## Zbed5 – Zinc finger BED-type containing 5 in Rattus norvegicus

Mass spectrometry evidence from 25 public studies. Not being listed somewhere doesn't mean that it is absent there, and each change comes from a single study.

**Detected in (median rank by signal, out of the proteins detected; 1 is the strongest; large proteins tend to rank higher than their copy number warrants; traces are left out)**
* atrial cardiomyocytes | rank 520 of 4400 (1 study)
* Sertoli cells | rank 580 of 4400 (1 study)
* left ventricle | rank 790 of 5400 (1 study)
* heart | rank 750 of 4400 (5 studies, 430 to 1100)
* heart left ventricle | rank 690 of 3300 (3 studies, 650 to 1900)
* right ventricle | rank 1000 of 5300 (1 study)
* submandibular gland | rank 1100 of 4700 (1 study)
* cardiomyocytes | rank 1200 of 4000 (1 study)
* right atrium | rank 1400 of 5700 (1 study)
* heart primordium | rank 1600 of 7200 (1 study)
* left atrium | rank 1500 of 5600 (1 study)
* primary hepatocytes | rank 1200 of 2200 (1 study)
* NR8383 cells | rank 2000 of 6000 (1 study)
* primitive heart tube | rank 2600 of 7100 (1 study)
* INS-1E cells | rank 2600 of 6300 (2 studies, 1500 to 3800)
* trigeminal ganglion | rank 2600 of 4800 (1 study)
* liver | rank 2300 of 3700 (3 studies, 1600 to 2700)
* spermatids | rank 2500 of 4200 (1 study)
* INS-1 cells | rank 2800 of 4600 (1 study)
* spermatocytes | rank 2700 of 4300 (1 study)
* thymus | rank 2600 of 3800 (1 study)
* testis | rank 3300 of 5600 (1 study)
* neurointermediate lobe of pituitary | rank 3900 of 7000 (1 study)

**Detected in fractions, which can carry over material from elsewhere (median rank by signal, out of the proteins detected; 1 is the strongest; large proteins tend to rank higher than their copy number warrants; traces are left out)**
* INS-1E cells, membranes | rank 1600 of 9300 (1 study)

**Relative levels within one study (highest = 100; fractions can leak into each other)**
* left ventricle 100, right ventricle 56, right atrium 36, left atrium 33
* fractions of INS-1E cells: membranes 100, whole 34, nucleus 7, cytoplasm 6

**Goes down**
* left ventricular myocardium of adult male Sprague-Dawley rats; 4 h after 13.5 min ischemia-reperfusion vs early time point, without preconditioning: 1.3× (n=8)

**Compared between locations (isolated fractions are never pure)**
* Rattus norvegicus INS-1E cells; cytoplasm vs total lysate: 7.4× lower (n=3)
* Rattus norvegicus INS-1E cells; membrane fraction vs total lysate: 2.5× higher (n=3)
* Rattus norvegicus INS-1E cells; nucleus vs total lysate: 4.3× lower (n=3)
* heart tissue of rats; left atrium vs left ventricle: 3× lower (n=3)
* heart tissue of rats; right atrium vs right ventricle: 1.5× lower (n=3)